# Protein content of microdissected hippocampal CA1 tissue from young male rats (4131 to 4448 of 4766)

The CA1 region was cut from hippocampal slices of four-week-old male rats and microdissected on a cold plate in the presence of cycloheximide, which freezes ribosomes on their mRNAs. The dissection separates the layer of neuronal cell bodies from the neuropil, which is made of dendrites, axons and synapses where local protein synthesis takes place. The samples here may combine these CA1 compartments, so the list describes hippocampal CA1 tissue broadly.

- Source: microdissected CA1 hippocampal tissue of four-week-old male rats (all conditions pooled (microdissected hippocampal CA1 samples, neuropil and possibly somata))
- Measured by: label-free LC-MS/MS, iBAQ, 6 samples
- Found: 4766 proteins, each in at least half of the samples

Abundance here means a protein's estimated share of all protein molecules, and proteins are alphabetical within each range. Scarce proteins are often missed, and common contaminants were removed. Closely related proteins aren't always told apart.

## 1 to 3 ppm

| Gene | Name |
| --- | --- |
| Atf2 | Cyclic AMP-dependent transcription factor ATF-2 |
| Epha7 | Ephrin type-A receptor 7 |
| Fam131a | Family with sequence similarity 131, member A |
| Frmd4a | FERM domain containing 4A |
| LOC361985 | Protein C1orf43 homolog |
| Mtif2 | Translation initiation factor IF-2, mitochondrial |
| Phka1 | Phosphorylase b kinase regulatory subunit alpha, skeletal muscle isoform |
| Pld2 | Phospholipase D2 |
| Psd2 | Pleckstrin and Sec7 domain containing 2 |
| Smarca5 | Smarca5 protein |
| Tmem229a |  |
| Usp31 | ubiquitinyl hydrolase 1 |
| Xrcc4 |  |

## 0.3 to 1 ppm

- A1m
- Abca2
- Abca8a
- Abcb9
- Abhd5
- Acap3
- Adcy3
- Afg1l
- Aftph
- Agtpbp1
- Ahdc1
- Ahnak
- Akap13
- Akap9
- Akr1c15
- Akt2
- Aldh1a1/Aldh1a7
- Angel2
- Ankib1
- Apc
- Arc
- Arfgap3
- Arhgap25
- Arhgap33
- Arhgef17
- Arhgef25
- Arhgef26
- Arid1a
- Atg13
- Atg2a
- Bcar1
- Bccip
- Brd4
- Btaf1
- C1qc
- C1qtnf4
- C2cd4c
- Cad
- Calhm2
- Capg
- Casp9
- Cbarp
- Ccdc115
- Ccdc136
- Cd2bp2
- Cdc16
- Cdk11b
- Cdk5r2
- Celf5
- Cep41
- Chd6
- Clcn7
- Cnnm1
- Cnnm2
- Cnot10
- Cnot4
- Cnot7
- Cnst
- Cog8
- Csk
- Csnk1g1
- Ctc1
- Cul4b
- Cyp2d4/Cyp2d3
- Dcp1a
- Ddx50
- Dennd11
- Dennd5a
- Dhrs1
- Dock7
- Dok6
- Dph2
- Dtnb
- Dus3l
- Elac2
- Elapor2
- Eogt
- Epg5
- Erap1
- Erbin
- Ergic2
- Esyt1
- Esyt2
- Exd2
- Fam171b
- Fam234b
- Fbln2
- Fbxo42
- Fer
- Fhip1b
- Fto
- Fv1
- Gal3st3
- Gale
- Gatm
- Gemin5
- Gfpt1
- Gfra1
- Glcci1
- Golga5
- Gpn1
- Gprasp1
- Gramd1b
- Grb10
- Gsdmd
- Hacl1
- Hdac11
- Hdgfl2
- Hdhd3
- Hivep2
- Hpx
- Igfbp7
- Inpp5a
- Inpp5f
- Ints4
- Iqcb1
- Iws1
- Jph1
- Kazn
- Kcnd1
- Kcnj4
- Kcnt2
- Kif5a
- Krit1
- Kti12
- Lamc1
- Lmf2
- LOC691056
- Lrrtm2
- Lsm14a
- Lss
- Ltbp3
- Magi3
- Map3k10
- Map3k5
- Mapk14
- Mapkap1
- Mbd3
- Mcf2l
- Mia2
- Mib1
- Mid1
- Miga2
- Mios
- Mkln1
- Mmaa
- Mpdz
- Mrpl39
- Mrrf
- Msto1
- Mvp
- Mybbp1a
- Myl6b
- Nacad
- Nbas
- Ncoa1
- Ndufaf6
- Nectin2
- Nfib
- Ngly1
- Nhlrc2
- Nid2
- Nop16
- Nova1
- Npm3
- Nprl3
- Nr3c1
- Ntng1
- Nudt19
- Nup153
- Nup160
- Nup188
- Nup205
- Nup210
- Nup50
- Nup98
- Nxn
- Pacsin3
- Pals1
- Paox
- Pcdh7
- Pcm1
- Pdxdc1
- Phf14
- Phyhd1
- Pkn1
- Pkp1
- Pla2g7
- Plrg1
- Plxna2
- Plxnc1
- Pofut2
- Polr2b
- Polr2e
- Prag1
- Prex2
- Prkaa2
- Prkn
- Prp4k
- Prpf3
- Prrc2b
- Psme3ip1
- Ptpn3
- Ptprn
- Pum2
- Pxn
- Qrich1
- Qrsl1
- Rabep2
- Raf1
- Ranbp10
- Rap2c
- Raver1
- Rb1cc1
- Rbm10
- Rbm15
- Rbm17
- Reln
- Rhbdf1
- Rimoc1
- Rims2
- Rnf181
- Rnf40
- Rpap3
- Rundc3b
- Sacs
- Samd4b
- Selenoo
- Sema4d
- Serpina3k
- Serpinb13
- Sh3bp4
- Sharpin
- Siae
- Slc12a6
- Slc23a2
- Slc4a1ap
- Slc6a6
- Slit1
- Smarca2
- Smg7
- Smpd1
- Snx11
- Snx14
- Snx24
- Sobp
- Sorcs3
- Sos1
- Sqor
- Srgap1
- Srpra
- Stau2
- Stox2
- Strbp
- Stxbp3
- Tbc1d23
- Tbc1d5
- Tbc1d9b
- Tbk1
- Tenm3
- Terf2ip
- Tex2
- Thnsl2
- Thoc2
- Thoc6
- Tia1
- Tiam1
- Timmdc1
- Tlk1
- Tmem200a
- Tmem201
- Tmem43
- Tmem68
- Tmem87a
- Tnfrsf21
- Trhde
- Trip12
- Trmt1
- Tsc1
- Tsc2
- Tspyl4
- Ttc39c
- Tubgcp2
- Tubgcp5
- Txlna
- Uap1l1
- Ube2j1
- Usp19
- Uvrag
- Vash1
- Vldlr
- Washc4
- Wdr18
- Wdr81
- Wipi1
- Wwp1
- Xpo5
- Xrn2
- Xylb
- Zc3h4
- Zc3h7b
- Zeb2
- Zfp483
- Zfyve9
- Zpr1